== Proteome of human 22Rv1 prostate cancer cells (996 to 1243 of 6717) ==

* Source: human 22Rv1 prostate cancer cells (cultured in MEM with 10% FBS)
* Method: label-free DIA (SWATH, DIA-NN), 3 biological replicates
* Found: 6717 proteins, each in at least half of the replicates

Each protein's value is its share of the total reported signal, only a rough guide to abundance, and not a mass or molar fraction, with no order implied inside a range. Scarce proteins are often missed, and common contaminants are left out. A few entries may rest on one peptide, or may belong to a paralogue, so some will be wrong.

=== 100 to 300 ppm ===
ABCB10; ABCD3; ACACA; ACSL3; ACSM3; ACTL6A; ACTN1; ACTR1A; ADRM1; AFG3L2; ALDH5A1; ANXA11; AP1G1; AP1M2; AP3M1; ARG2; ARL3; ARPC1A; ATP1B3; ATP6V1C1; BAG6; BAZ1A; BCLAF1; BRI3BP; BZW1; CAPN1; CAPNS1; CAPRIN1; CAPZA2.
CBX3; CDC5L; CDK5; CHCHD2P9/CHCHD2; CHMP1B; CISD3; CLNS1A; CLPP; CLUH; CMBL; CNIH4; COPS8; COPZ1; COQ5; CPOX; CPSF6; CPT2; CRELD2; CRYAB; CTAG1A; CTPS1; CUL3; CYB5A; CYB5B; DAD1; DDX21; DENND2B; DHRS4; DHTKD1.
DIABLO; DNAJB11; DNAJC19; DNM2; DNM3; DPP4; DRAP1; DYNC1LI1; EDF1; EEFSEC; EFTUD2; EIF1AY/EIF1AX; EIF2B2; EIF2S2; EIF3H; EIF3J; EIF4A2; EIF5; ENSA; EPHB3; EPHX2; FAHD1; FAM98B; FBXO22; FKBP10; FLYWCH2; FOLH1; GABARAPL2; GBA1.
GBA3; GFUS; GNA11; GPD1L; GPS1; GYG1; H3-7; HAGH; HDAC1; HDHD5; HDLBP; HINT2; HMBS; HMGCL; IDH3B; IPO9; IVD; LACTB2; LARP1; LARS1; LARS2; LETM1; LRBA; LSM3; LUC7L2; MAGT1; MAL2; MAP1LC3B2/MAP1LC3B; MAP4.
MAPK1; MAPK14; MAT2B; MCTS1; MGAT2; MGST1; MGST2; MMAB; MMUT; MOB1B/MOB1A; MRPL11; MRPL17; MRPL19; MRPL23; MRPL37; MRPL38; MRPL4; MRPL41; MRPL43; MRPL45; MRPS16; MRPS2; MTHFD2; MYEF2; MYO6; NANS; NAPRT; NCLN; NDUFA13.
NDUFA6; NDUFA8; NDUFB10; NDUFB4; NDUFS1; NEDD8; NIPSNAP3A; NIT1; NIT2; NOP56; NPC2; NSDHL; NUP93; OCIAD1; OSBP; PBK; PC; PCYOX1; PDCD6; PELP1; PFKL; PGM2; PGP; PICALM; PIN1; PIP4K2C; PITPNB; PLPP1; PMPCA.
PPIF; PPP1CB; PPP1R7; PRAF2; PRPF31; PRPF40A; PRPSAP2; PSMC6; PSMD10; PSMD4; PSPH; PTGR2; PURB; PXMP2; RAB18; RAB1A; RAD23A; RADX; RBBP4; RBM14; ROMO1; RPA1; RPA3; RPE; RPRD1B; RPS27L; SACM1L; SAMM50; SART3.
SBDS; SCAMP3; SCO2; SEC23B; SEC24C; SELENBP1; SF1; SF3A1; SLC2A1; SLC7A5; SMC3; SRSF5; STUB1; TARDBP; TARS1; TARS2; TFAM; THOP1; THRAP3; THYN1; TIAL1; TIMM44; TLN1; TM9SF3; TMEM14C; TMEM38B; TMEM43; TMPO; TMX3.
TNPO2; TPD52L2; TPP1; TPP2; TRA2B; TRAPPC3; TRMT10C; TUBB4A; UBQLN1; UFM1; VARS2; VPS25; VTA1; WDR77; YARS2; ZMPSTE24.